ITGB2, Integrin beta-2, Bos taurus

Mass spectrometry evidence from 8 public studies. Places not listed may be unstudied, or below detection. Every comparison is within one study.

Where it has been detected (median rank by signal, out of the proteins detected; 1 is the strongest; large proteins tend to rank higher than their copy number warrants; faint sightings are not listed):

* milk somatic cells; #150 of 1500 (1 study)
* blood serum; #100 of 400 (1 study)
* anterior pituitary; #750 of 3800 (1 study)
* testis; #960 of 4400 (1 study)
* arcuate nucleus; #1300 of 4300 (1 study)
* kidney; #2500 of 5200 (1 study)

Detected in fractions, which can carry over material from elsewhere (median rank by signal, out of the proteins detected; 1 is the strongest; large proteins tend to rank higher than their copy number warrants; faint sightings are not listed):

* blood serum, filter-retained particles; #300 of 1100 (1 study)

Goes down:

* heat inactivation after EV depletion vs no heat inactivation, in small extracellular vesicles isolated by ultracentrifugation from foetal bovine serum: 2.6x (n=3)
* heat inactivation after EV depletion vs heat inactivation before EV depletion, in small extracellular vesicles isolated by ultracentrifugation from foetal bovine serum: 3.3x (n=3)